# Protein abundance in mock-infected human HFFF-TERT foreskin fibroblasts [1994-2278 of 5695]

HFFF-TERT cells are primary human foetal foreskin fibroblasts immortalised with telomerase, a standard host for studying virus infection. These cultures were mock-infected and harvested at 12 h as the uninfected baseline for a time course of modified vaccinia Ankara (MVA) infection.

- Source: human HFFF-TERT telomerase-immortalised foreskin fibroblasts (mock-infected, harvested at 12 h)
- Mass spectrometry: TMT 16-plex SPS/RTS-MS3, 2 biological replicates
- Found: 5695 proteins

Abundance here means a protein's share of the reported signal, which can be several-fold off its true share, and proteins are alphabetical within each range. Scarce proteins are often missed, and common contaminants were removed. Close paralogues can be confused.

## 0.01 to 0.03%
gene	protein_name
AAK1	AP2-associated protein kinase 1
ABHD10	Palmitoyl-protein thioesterase ABHD10, mitochondrial
ACTL6A	Actin-like protein 6A
ADA	Adenosine deaminase
ADNP	Activity-dependent neuroprotector homeobox protein
AFDN	Afadin
AFF4	AF4/FMR2 family member 4
AHCTF1	Protein ELYS
AK6	Adenylate kinase isoenzyme 6
ALAD	Delta-aminolevulinic acid dehydratase
ALDH1B1	Aldehyde dehydrogenase X, mitochondrial
ALDH4A1	Delta-1-pyrroline-5-carboxylate dehydrogenase, mitochondrial
ALDOC	Fructose-bisphosphate aldolase C
ARFGAP2	ADP-ribosylation factor GTPase-activating protein 2
ARHGAP10	Rho GTPase-activating protein 10
ARHGAP12	Rho GTPase-activating protein 12
ARHGAP29	Rho GTPase-activating protein 29
ARHGEF12	Rho guanine nucleotide exchange factor 12
ARRB1	Beta-arrestin-1
ASH2L	Set1/Ash2 histone methyltransferase complex subunit ASH2
ASL	Argininosuccinate lyase
BAG6	Large proline-rich protein BAG6
BAIAP2	BAR/IMD domain-containing adapter protein 2
BAX	Apoptosis regulator BAX
BLMH	Bleomycin hydrolase
BMP2K	BMP-2-inducible protein kinase
BMS1	Ribosome biogenesis protein BMS1 homolog
BOD1L1	Biorientation of chromosomes in cell division protein 1-like 1
BYSL	Bystin
C17orf75	Protein Njmu-R1
CCDC22	Coiled-coil domain-containing protein 22
CCDC6	Coiled-coil domain-containing protein 6
CD59	CD59 glycoprotein
CD99	CD99 antigen
CDC42BPA	Serine/threonine-protein kinase MRCK alpha
CHCHD3	MICOS complex subunit MIC19
CHID1	Chitinase domain-containing protein 1
CHMP3	Charged multivesicular body protein 3
CLTA	Clathrin light chain A
CNPY4	Protein canopy homolog 4
COG2	Conserved oligomeric Golgi complex subunit 2
COL11A1	Collagen alpha-1(XI) chain
COPS7A	COP9 signalosome complex subunit 7a
COPZ1	Coatomer subunit zeta-1
CRAT	Carnitine O-acetyltransferase
CSTF2	Cleavage stimulation factor subunit 2
CTBP2	C-terminal-binding protein 2
CTNNA2	Catenin alpha-2
CYGB	Cytoglobin
DAP	Death-associated protein 1
DENR	Density-regulated protein
DHCR24	Delta(24)-sterol reductase
DHX36	ATP-dependent DNA/RNA helicase DHX36
DHX38	Pre-mRNA-splicing factor ATP-dependent RNA helicase PRP16
DHX8	ATP-dependent RNA helicase DHX8
DIAPH3	Protein diaphanous homolog 3
DICER1	Endoribonuclease Dicer
DIMT1	Dimethyladenosine transferase
DNAJB4	DnaJ homolog subfamily B member 4
DNPEP	Aspartyl aminopeptidase
DRAP1	Dr1-associated corepressor
DTD1	D-aminoacyl-tRNA deacylase 1
DUSP3	Dual specificity protein phosphatase 3
DUT	Deoxyuridine 5'-triphosphate nucleotidohydrolase, mitochondrial
DYNLL2	Dynein light chain 2, cytoplasmic
EEF1E1	Eukaryotic translation elongation factor 1 epsilon-1
EMD	Emerin
EMILIN1	EMILIN-1
EML2	Echinoderm microtubule-associated protein-like 2
EXOC6B	Exocyst complex component 6B
FAM120B	Constitutive coactivator of peroxisome proliferator-activated receptor gamma
FAM98B	Protein FAM98B
FNDC3B	Fibronectin type III domain-containing protein 3B
FXR2	RNA-binding protein FXR2
GABARAPL2	Gamma-aminobutyric acid receptor-associated protein-like 2
GLRX	Glutaredoxin-1
GMPR2	GMP reductase 2
GNPAT	Dihydroxyacetone phosphate acyltransferase
GPHN	Gephyrin
GTF2F1	General transcription factor IIF subunit 1
H1-4	Histone H1.4
HDAC1	Histone deacetylase 1
HDAC2	Histone deacetylase 2
HIBCH	3-hydroxyisobutyryl-CoA hydrolase, mitochondrial
HM13	Signal peptide peptidase
HNRNPH2	Heterogeneous nuclear ribonucleoprotein H2
HPF1	Histone PARylation factor 1
HSPBP1	Hsp70-binding protein 1
IFIT5	Interferon-induced protein with tetratricopeptide repeats 5
IKBKG	NF-kappa-B essential modulator
IRAK4	Interleukin-1 receptor-associated kinase 4
ITGA5	Integrin alpha-5
KANK1	KN motif and ankyrin repeat domain-containing protein 1
L1CAM	Neural cell adhesion molecule L1
LAMA2	Laminin subunit alpha-2
LAMB2	Laminin subunit beta-2
M6PR	Cation-dependent mannose-6-phosphate receptor
MAN2A1	Alpha-mannosidase 2
MCAM	Cell surface glycoprotein MUC18
MDN1	Midasin
MMUT	Methylmalonyl-CoA mutase, mitochondrial
MOB1B	MOB kinase activator 1B
MOGS	Mannosyl-oligosaccharide glucosidase
MRPL13	Large ribosomal subunit protein uL13m
MRPL20	Large ribosomal subunit protein bL20m
MRPL39	Large ribosomal subunit protein mL39
MRPL46	Large ribosomal subunit protein mL46
MRPL47	Large ribosomal subunit protein uL29m
MRPL55	Large ribosomal subunit protein mL55
MRPS23	Small ribosomal subunit protein mS23
MRPS27	Small ribosomal subunit protein mS27
MRPS35	Small ribosomal subunit protein mS35
MSI2	RNA-binding protein Musashi homolog 2
MT-CO2	Cytochrome c oxidase subunit 2
MVD	Diphosphomevalonate decarboxylase
NCOA7	Nuclear receptor coactivator 7
NDUFA4	Cytochrome c oxidase subunit NDUFA4
NDUFV2	NADH dehydrogenase [ubiquinone] flavoprotein 2, mitochondrial
NENF	Neudesin
NFS1	Cysteine desulfurase
NIF3L1	NIF3-like protein 1
NIP7	60S ribosome subunit biogenesis protein NIP7 homolog
NIPBL	Nipped-B-like protein
NMI	N-myc-interactor
NMT2	Glycylpeptide N-tetradecanoyltransferase 2
NUFIP2	FMR1-interacting protein NUFIP2
NUP50	Nuclear pore complex protein Nup50
OPA1	Dynamin-like GTPase OPA1, mitochondrial
OSTF1	Osteoclast-stimulating factor 1
PCYT2	Ethanolamine-phosphate cytidylyltransferase
PDHX	Pyruvate dehydrogenase protein X component, mitochondrial
PDXK	Pyridoxal kinase
PELO	Protein pelota homolog
PIN1	Peptidyl-prolyl cis-trans isomerase NIMA-interacting 1
PITPNA	Phosphatidylinositol transfer protein alpha isoform
PLEKHO2	Pleckstrin homology domain-containing family O member 2
PMM1	Phosphomannomutase 1
PMVK	Phosphomevalonate kinase
PPAN	Suppressor of SWI4 1 homolog
PPFIA1	Liprin-alpha-1
PTPA	Serine/threonine-protein phosphatase 2A activator
PUM1	Pumilio homolog 1
PUS1	Pseudouridylate synthase 1 homolog
PXDN	Peroxidasin homolog
PYCR1	Pyrroline-5-carboxylate reductase 1, mitochondrial
RAB10	Ras-related protein Rab-10
RAB11FIP5	Rab11 family-interacting protein 5
RAB23	Ras-related protein Rab-23
RAB32	Ras-related protein Rab-32
RABGGTA	Geranylgeranyl transferase type-2 subunit alpha
RALA	Ras-related protein Ral-A
RAVER1	Ribonucleoprotein PTB-binding 1
RBBP4	Histone-binding protein RBBP4
RBM4	RNA-binding protein 4
RDH11	Retinol dehydrogenase 11
RFTN1	Raftlin
RGS10	Regulator of G-protein signaling 10
RHOC	Rho-related GTP-binding protein RhoC
RHOG	Rho-related GTP-binding protein RhoG
RNF40	E3 ubiquitin-protein ligase BRE1B
RPS28	Small ribosomal subunit protein eS28
RRS1	Ribosome biogenesis regulatory protein homolog
RTF2	Replication termination factor 2
S100A16	Protein S100-A16
SCCPDH	Saccharopine dehydrogenase-like oxidoreductase
SCD	Stearoyl-CoA desaturase
SCPEP1	Retinoid-inducible serine carboxypeptidase
SEC22B	Vesicle-trafficking protein SEC22b
SEPHS1	Selenide, water dikinase 1
SERPINB8	Serpin B8
SFXN1	Sideroflexin-1
SH3BP1	SH3 domain-binding protein 1
SLC1A5	Neutral amino acid transporter B(0)
SLC44A2	Choline transporter-like protein 2
SMARCAL1	SWI/SNF-related matrix-associated actin-dependent regulator of chromatin subfamily A-like protein 1
SPC25	Kinetochore protein Spc25
SRGAP2	SLIT-ROBO Rho GTPase-activating protein 2
SRSF11	Serine/arginine-rich splicing factor 11
SRSF3	Serine/arginine-rich splicing factor 3
SRSF9	Serine/arginine-rich splicing factor 9
STAMBP	STAM-binding protein
STIM1	Stromal interaction molecule 1
STK4	Serine/threonine-protein kinase 4
STOML2	Stomatin-like protein 2, mitochondrial
SUMF2	Inactive C-alpha-formylglycine-generating enzyme 2
TBC1D5	TBC1 domain family member 5
TBL3	Transducin beta-like protein 3
TCAF1	TRPM8 channel-associated factor 1
TCEAL3	Transcription elongation factor A protein-like 3
THUMPD1	THUMP domain-containing protein 1
TIMM13	Mitochondrial import inner membrane translocase subunit Tim13
TIPRL	TIP41-like protein
TKFC	Triokinase/FMN cyclase
TOR1AIP2	Torsin-1A-interacting protein 2
TRAPPC11	Trafficking protein particle complex subunit 11
TRAPPC4	Trafficking protein particle complex subunit 4
TRIP6	Thyroid receptor-interacting protein 6
TRNT1	CCA tRNA nucleotidyltransferase 1, mitochondrial
TRPV2	Transient receptor potential cation channel subfamily V member 2
TTC1	Tetratricopeptide repeat protein 1
TUBB2A	Tubulin beta-2A chain
UBE2C	Ubiquitin-conjugating enzyme E2 C
UBE3C	Ubiquitin-protein ligase E3C
UQCRB	Cytochrome b-c1 complex subunit 7
UQCRFS1	Cytochrome b-c1 complex subunit Rieske, mitochondrial
USP13	Ubiquitin carboxyl-terminal hydrolase 13
USP4	Ubiquitin carboxyl-terminal hydrolase 4
VPS16	Vacuolar protein sorting-associated protein 16 homolog
VPS37A	Vacuolar protein sorting-associated protein 37A
VPS45	Vacuolar protein sorting-associated protein 45
VPS4A	Vacuolar protein sorting-associated protein 4A
WASL	Actin nucleation-promoting factor WASL
WDR12	Ribosome biogenesis protein WDR12
WDR43	WD repeat-containing protein 43
WFS1	Wolframin
ZC3H7B	Zinc finger CCCH domain-containing protein 7B
ZNFX1	NFX1-type zinc finger-containing protein 1
ZWILCH	Protein zwilch homolog

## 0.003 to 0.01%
gene	protein_name
AASDHPPT	L-aminoadipate-semialdehyde dehydrogenase-phosphopantetheinyl transferase
ABCD3	ATP-binding cassette sub-family D member 3
ACADSB	Short/branched chain specific acyl-CoA dehydrogenase, mitochondrial
AK5	Adenylate kinase isoenzyme 5
AKT2	RAC-beta serine/threonine-protein kinase
AQR	RNA helicase aquarius
ARMC9	LisH domain-containing protein ARMC9
ARMCX1	Armadillo repeat-containing X-linked protein 1
CDC23	Cell division cycle protein 23 homolog
CDK11B	Cyclin-dependent kinase 11B
CFDP1	Craniofacial development protein 1
CORO7	Coronin-7
CPPED1	Serine/threonine-protein phosphatase CPPED1
CSRP2	Cysteine and glycine-rich protein 2
CYP20A1	Cytochrome P450 20A1
DFFA	DNA fragmentation factor subunit alpha
DPP4	Dipeptidyl peptidase 4
EIF4E2	Eukaryotic translation initiation factor 4E type 2
EPPK1	Epiplakin
ERCC3	General transcription and DNA repair factor IIH helicase/translocase subunit XPB
FHOD1	FH1/FH2 domain-containing protein 1
HDDC2	5'-deoxynucleotidase HDDC2
HEATR5B	HEAT repeat-containing protein 5B
HSPA14	Heat shock 70 kDa protein 14
HTATSF1	17S U2 SnRNP complex component HTATSF1
LIG3	DNA ligase 3
MAP2K1	Dual specificity mitogen-activated protein kinase kinase 1
MAPRE3	Microtubule-associated protein RP/EB family member 3
MCMBP	Mini-chromosome maintenance complex-binding protein
MPP1	55 kDa erythrocyte membrane protein
MRPS7	Small ribosomal subunit protein uS7m
NF2	Merlin
NFU1	NFU1 iron-sulfur cluster scaffold homolog, mitochondrial
PDPR	Pyruvate dehydrogenase phosphatase regulatory subunit, mitochondrial
PHPT1	14 kDa phosphohistidine phosphatase
PLA2G4A	Cytosolic phospholipase A2
POLDIP2	Polymerase delta-interacting protein 2
PRKRA	Interferon-inducible double-stranded RNA-dependent protein kinase activator A
PTGES2	Prostaglandin E synthase 2
RAE1	mRNA export factor RAE1
RB1CC1	RB1-inducible coiled-coil protein 1
RPA3	Replication protein A 14 kDa subunit
RRAGC	Ras-related GTP-binding protein C
RRP1	Ribosomal RNA processing protein 1 homolog A
SDAD1	Protein SDA1 homolog
SFXN3	Sideroflexin-3
SLAIN2	SLAIN motif-containing protein 2
SMG1	Serine/threonine-protein kinase SMG1
SNRPE	Small nuclear ribonucleoprotein E
SRSF5	Serine/arginine-rich splicing factor 5
SVIL	Supervillin
SYNJ2	Synaptojanin-2
THOC6	THO complex subunit 6
TMSB10	Thymosin beta-10
TMTC3	Protein O-mannosyl-transferase TMTC3
TMX2	Thioredoxin-related transmembrane protein 2
TRAPPC12	Trafficking protein particle complex subunit 12
TRMT10C	tRNA methyltransferase 10 homolog C
TXNL4A	Thioredoxin-like protein 4A
UBE2K	Ubiquitin-conjugating enzyme E2 K
UBE2Z	Ubiquitin-conjugating enzyme E2 Z
UBR1	E3 ubiquitin-protein ligase UBR1
UCKL1	Uridine-cytidine kinase-like 1
VPS50	Syndetin
WAPL	Wings apart-like protein homolog
WBP11	WW domain-binding protein 11
WIZ	Protein Wiz